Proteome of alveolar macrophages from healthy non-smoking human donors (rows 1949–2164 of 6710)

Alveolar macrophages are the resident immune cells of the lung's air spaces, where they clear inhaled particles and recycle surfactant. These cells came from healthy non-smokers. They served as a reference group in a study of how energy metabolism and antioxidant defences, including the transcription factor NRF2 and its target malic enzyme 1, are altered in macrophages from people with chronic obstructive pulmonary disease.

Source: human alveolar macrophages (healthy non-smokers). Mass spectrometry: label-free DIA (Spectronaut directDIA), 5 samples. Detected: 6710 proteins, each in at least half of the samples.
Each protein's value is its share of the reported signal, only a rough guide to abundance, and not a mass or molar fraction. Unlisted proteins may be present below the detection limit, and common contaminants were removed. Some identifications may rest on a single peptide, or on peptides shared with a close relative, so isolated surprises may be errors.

rank	symbol	protein	share (ppm)
1949	PSMD7	26S proteasome non-ATPase regulatory subunit 7	38
1950	MIF	Macrophage migration inhibitory factor	38
1951	ACTL6A	Actin-like protein 6A	38
1952	COPZ1	Coatomer subunit zeta-1	38
1953	RBM47	RNA-binding protein 47	38
1954	TEX2	Testis-expressed protein 2	38
1955	RRP12	RRP12-like protein	38
1956	AHSA1	Activator of 90 kDa heat shock protein ATPase homolog 1	38
1957	PIK3R4	Phosphoinositide 3-kinase regulatory subunit 4	38
1958	GMFG	Glia maturation factor gamma	38
1959	WASF2	Actin-binding protein WASF2	38
1960	PLXNB2	Plexin-B2	38
1961	SLC27A4	Long-chain fatty acid transport protein 4	38
1962	NAPG	Gamma-soluble NSF attachment protein	38
1963	ACADSB	Short/branched chain specific acyl-CoA dehydrogenase, mitochondrial	38
1964	ALDH5A1	Succinate-semialdehyde dehydrogenase, mitochondrial	38
1965	RAP2B	Ras-related protein Rap-2b	38
1966	SNRPF	Small nuclear ribonucleoprotein F	38
1967	POTEJ	POTE ankyrin domain family member J	38
1968	PABPN1	Polyadenylate-binding protein 2	38
1969	PPP1CB	Serine/threonine-protein phosphatase PP1-beta catalytic subunit	38
1970	NPLOC4	Nuclear protein localization protein 4 homolog	38
1971	SLC35B2	Adenosine 3'-phospho 5'-phosphosulfate transporter 1	38
1972	MTREX	Exosome RNA helicase MTR4	38
1973	EIF3K	Eukaryotic translation initiation factor 3 subunit K	38
1974	UBE2V1	Ubiquitin-conjugating enzyme E2 variant 1	38
1975	HARS2	Histidine--tRNA ligase, mitochondrial	37
1976	NAA15	N-alpha-acetyltransferase 15, NatA auxiliary subunit	37
1977	FKBP4	Peptidyl-prolyl cis-trans isomerase FKBP4	37
1978	MT-CO1	Cytochrome c oxidase subunit 1	37
1979	KPNA6	Importin subunit alpha-7	37
1980	NDUFB11	NADH dehydrogenase [ubiquinone] 1 beta subcomplex subunit 11, mitochondrial	37
1981	SURF1	Surfeit locus protein 1	37
1982	NFKB1	Nuclear factor NF-kappa-B p105 subunit	37
1983	RMND1	Required for meiotic nuclear division protein 1 homolog	37
1984	SKIC8	Superkiller complex protein 8	37
1985	COX15	Heme A synthase COX15	37
1986	BIN2	Bridging integrator 2	37
1987	WDR91	WD repeat-containing protein 91	37
1988	KCNAB2	Voltage-gated potassium channel subunit beta-2	37
1989	DDI2	Protein DDI1 homolog 2	37
1990	SNRNP40	U5 small nuclear ribonucleoprotein 40 kDa protein	37
1991	PRPF40A	Pre-mRNA-processing factor 40 homolog A	37
1992	AGR3	Anterior gradient protein 3	37
1993	MPP1	55 kDa erythrocyte membrane protein	37
1994	PRKAA1	5'-AMP-activated protein kinase catalytic subunit alpha-1	37
1995	AKAP13	A-kinase anchor protein 13	37
1996	SAE1	SUMO-activating enzyme subunit 1	37
1997	MFF	Mitochondrial fission factor	37
1998	PLA2G15	Lysosomal phospholipase A and acyltransferase	37
1999	MX2	Interferon-induced GTP-binding protein Mx2	37
2000	GOLGA3	Golgin subfamily A member 3	37
2001	NEK9	Serine/threonine-protein kinase Nek9	37
2002	TMEM167A	Protein kish-A	37
2003	CAB39	Calcium-binding protein 39	37
2004	GOLGA5	Golgin subfamily A member 5	37
2005	INPPL1	Phosphatidylinositol 3,4,5-trisphosphate 5-phosphatase 2	37
2006	ELOB	Elongin-B	36
2007	TBCA	Tubulin-specific chaperone A	36
2008	ABCB10	ATP-binding cassette sub-family B member 10, mitochondrial	36
2009	ADPRS	ADP-ribosylhydrolase ARH3	36
2010	WASH3P/WASH2P	Putative WAS protein family homolog 3	36
2011	PLPBP	Pyridoxal phosphate homeostasis protein	36
2012	MYCBP	c-Myc-binding protein	36
2013	DBI	Acyl-CoA-binding protein	36
2014	ERLEC1	Endoplasmic reticulum lectin 1	36
2015	SYNJ2BP	Synaptojanin-2-binding protein	36
2016	LYAR	Cell growth-regulating nucleolar protein	36
2017	MANBA	Beta-mannosidase	36
2018	NME3	Nucleoside diphosphate kinase 3	36
2019	NOX3	NADPH oxidase 3	36
2020	BAX	Apoptosis regulator BAX	36
2021	AP5Z1	AP-5 complex subunit zeta-1	36
2022	PARP12	Protein mono-ADP-ribosyltransferase PARP12	36
2023	TMEM126A	Transmembrane protein 126A	36
2024	MBNL1	Muscleblind-like protein 1	36
2025	PPP3CA	Protein phosphatase 3 catalytic subunit alpha	36
2026	ATXN2L	Ataxin-2-like protein	36
2027	MAT2B	Methionine adenosyltransferase 2 subunit beta	36
2028	RINT1	RAD50-interacting protein 1	36
2029	SUGT1	Protein SGT1 homolog	36
2030	BCLAF1	Bcl-2-associated transcription factor 1	36
2031	HMGB2	High mobility group protein B2	36
2032	HINT2	Adenosine 5'-monophosphoramidase HINT2	36
2033	UBE4A	Ubiquitin conjugation factor E4 A	36
2034	MRPS23	Small ribosomal subunit protein mS23	36
2035	GMPS	GMP synthase [glutamine-hydrolyzing]	36
2036	SLC35F6	Solute carrier family 35 member F6	36
2037	MRPS27	Small ribosomal subunit protein mS27	36
2038	ELMOD2	ELMO domain-containing protein 2	35
2039	VPS51	Vacuolar protein sorting-associated protein 51 homolog	35
2040	LGALS8	Galectin-8	35
2041	SPCS1	Signal peptidase complex subunit 1	35
2042	GFPT1	Glutamine--fructose-6-phosphate aminotransferase [isomerizing] 1	35
2043	HAGH	Hydroxyacylglutathione hydrolase, mitochondrial	35
2044	PPOX	Protoporphyrinogen oxidase	35
2045	MAN1A1	Mannosyl-oligosaccharide 1,2-alpha-mannosidase IA	35
2046	ABHD11	sn-1-specific diacylglycerol lipase ABHD11	35
2047	ITSN2	Intersectin-2	35
2048	ACSL5	Long-chain-fatty-acid--CoA ligase 5	35
2049	TXNL1	Thioredoxin-like protein 1	35
2050	PLSCR1	Phospholipid scramblase 1	35
2051	SEPTIN6	Septin-6	35
2052	FLAD1	FAD synthase	35
2053	COMMD9	COMM domain-containing protein 9	35
2054	TCERG1	Transcription elongation regulator 1	35
2055	STRN	Striatin	35
2056	HCCS	Holocytochrome c-type synthase	35
2057	FXR1	RNA-binding protein FXR1	35
2058	SPTBN1	Spectrin beta chain, non-erythrocytic 1	35
2059	CTBP1	C-terminal-binding protein 1	35
2060	COMMD5	COMM domain-containing protein 5	35
2061	RAB29	Ras-related protein Rab-7L1	35
2062	OSBP	Oxysterol-binding protein 1	35
2063	SPATA18	Mitochondria-eating protein	35
2064	NDUFAF2	NADH dehydrogenase [ubiquinone] 1 alpha subcomplex assembly factor 2	34
2065	COQ9	Ubiquinone biosynthesis protein COQ9, mitochondrial	34
2066	SDHC	Succinate dehydrogenase cytochrome b560 subunit, mitochondrial	34
2067	PAPSS1	Bifunctional 3'-phosphoadenosine 5'-phosphosulfate synthase 1	34
2068	PDLIM7	PDZ and LIM domain protein 7	34
2069	NUDT19	Acyl-coenzyme A diphosphatase NUDT19	34
2070	STX18	Syntaxin-18	34
2071	PPP1R21	Protein phosphatase 1 regulatory subunit 21	34
2072	EIF4B	Eukaryotic translation initiation factor 4B	34
2073	RPL36A	Large ribosomal subunit protein eL42	34
2074	UNC93B1	Protein unc-93 homolog B1	34
2075	SKIC3	Superkiller complex protein 3	34
2076	DAGLB	Diacylglycerol lipase-beta	34
2077	DYNC1LI2	Cytoplasmic dynein 1 light intermediate chain 2	34
2078	DHODH	Dihydroorotate dehydrogenase (quinone), mitochondrial	34
2079	EML2	Echinoderm microtubule-associated protein-like 2	34
2080	IDE	Insulin-degrading enzyme	34
2081	SPRYD4	SPRY domain-containing protein 4	34
2082	TRAPPC3	Trafficking protein particle complex subunit 3	34
2083	PIK3C3	Phosphatidylinositol 3-kinase catalytic subunit type 3	34
2084	PPP1R12A	Protein phosphatase 1 regulatory subunit 12A	34
2085	MAPK3	Mitogen-activated protein kinase 3	34
2086	RRAS	Ras-related protein R-Ras	34
2087	ATP6AP2	Renin receptor	34
2088	MRPS34	Small ribosomal subunit protein mS34	34
2089	LCP2	Lymphocyte cytosolic protein 2	34
2090	RETREG3	Reticulophagy regulator 3	34
2091	TMEM11	Transmembrane protein 11, mitochondrial	34
2092	TGFB1	Transforming growth factor beta-1 proprotein	34
2093	TIMMDC1	Complex I assembly factor TIMMDC1, mitochondrial	34
2094	TRAPPC8	Trafficking protein particle complex subunit 8	34
2095	DCTN3	Dynactin subunit 3	34
2096	DOCK7	Dedicator of cytokinesis protein 7	34
2097	HINT1	Adenosine 5'-monophosphoramidase HINT1	34
2098	FKBP8	Peptidyl-prolyl cis-trans isomerase FKBP8	34
2099	SERPINB8	Serpin B8	34
2100	NMNAT1	Nicotinamide/nicotinic acid mononucleotide adenylyltransferase 1	34
2101	DNAJA3	DnaJ homolog subfamily A member 3, mitochondrial	34
2102	SIPA1	Signal-induced proliferation-associated protein 1	34
2103	ARFGEF2	Brefeldin A-inhibited guanine nucleotide-exchange protein 2	34
2104	PIGT	GPI-anchor transamidase component PIGT	34
2105	HMGN1	Non-histone chromosomal protein HMG-14	34
2106	PITPNB	Phosphatidylinositol transfer protein beta isoform	34
2107	KIF13B	Kinesin-like protein KIF13B	33
2108	SPTAN1	Spectrin alpha chain, non-erythrocytic 1	33
2109	STK4	Serine/threonine-protein kinase 4	33
2110	SLCO2B1	Solute carrier organic anion transporter family member 2B1	33
2111	DDX24	ATP-dependent RNA helicase DDX24	33
2112	COPS4	COP9 signalosome complex subunit 4	33
2113	EIF4A2	Eukaryotic initiation factor 4A-II	33
2114	DAZAP1	DAZ-associated protein 1	33
2115	SARNP	SAP domain-containing ribonucleoprotein	33
2116	WDR11	WD repeat-containing protein 11	33
2117	PRG2	Bone marrow proteoglycan	33
2118	MTAP	S-methyl-5'-thioadenosine phosphorylase	33
2119	DMXL1	DmX-like protein 1	33
2120	PCNA	Proliferating cell nuclear antigen	33
2121	PTK2B	Protein-tyrosine kinase 2-beta	33
2122	SEH1L	Nucleoporin SEH1	33
2123	LAIR1	Leukocyte-associated immunoglobulin-like receptor 1	33
2124	RBM3	RNA-binding protein 3	33
2125	NDUFA11	NADH dehydrogenase [ubiquinone] 1 alpha subcomplex subunit 11	33
2126	NLN	Neurolysin, mitochondrial	33
2127	SAFB	Scaffold attachment factor B1	33
2128	DHX30	ATP-dependent RNA helicase DHX30	33
2129	DDAH2	Putative hydrolase DDAH2	33
2130	GMFB	Glia maturation factor beta	32
2131	POFUT1	GDP-fucose protein O-fucosyltransferase 1	32
2132	GABARAPL1	Gamma-aminobutyric acid receptor-associated protein-like 1	32
2133	TP53BP1	TP53-binding protein 1	32
2134	FKBP3	Peptidyl-prolyl cis-trans isomerase FKBP3	32
2135	TOR1AIP2	Torsin-1A-interacting protein 2	32
2136	PDCD10	Programmed cell death protein 10	32
2137	DHX29	ATP-dependent RNA helicase DHX29	32
2138	HNMT	Histamine N-methyltransferase	32
2139	ACBD5	Acyl-CoA-binding domain-containing protein 5	32
2140	AIMP2	Aminoacyl tRNA synthase complex-interacting multifunctional protein 2	32
2141	TBCB	Tubulin-folding cofactor B	32
2142	RAD21	Double-strand-break repair protein rad21 homolog	32
2143	IMPDH2	Inosine-5'-monophosphate dehydrogenase 2	32
2144	TBC1D15	TBC1 domain family member 15	32
2145	AFP	Alpha-fetoprotein	32
2146	SORT1	Sortilin	32
2147	CNIH4	Protein cornichon homolog 4	32
2148	SLC25A40	Mitochondrial glutathione transporter SLC25A40	32
2149	ACOT2	Acyl-coenzyme A thioesterase 2, mitochondrial	32
2150	GLO1	Lactoylglutathione lyase	32
2151	CPSF1	Cleavage and polyadenylation specificity factor subunit 1	32
2152	PPM1G	Protein phosphatase 1G	32
2153	CISD1	CDGSH iron-sulfur domain-containing protein 1	32
2154	TACC1	Transforming acidic coiled-coil-containing protein 1	32
2155	PSPC1	Paraspeckle component 1	32
2156	EMC3	ER membrane protein complex subunit 3	32
2157	MTOR	Serine/threonine-protein kinase mTOR	32
2158	GORASP2	Golgi reassembly-stacking protein 2	32
2159	RCC1L	RCC1-like G exchanging factor-like protein	32
2160	RAB8B	Ras-related protein Rab-8B	32
2161	TBXT	T-box transcription factor T	32
2162	GLYR1	Cytokine-like nuclear factor N-PAC	32
2163	EOGT	EGF domain-specific O-linked N-acetylglucosamine transferase	32
2164	AUP1	Lipid droplet-regulating VLDL assembly factor AUP1	32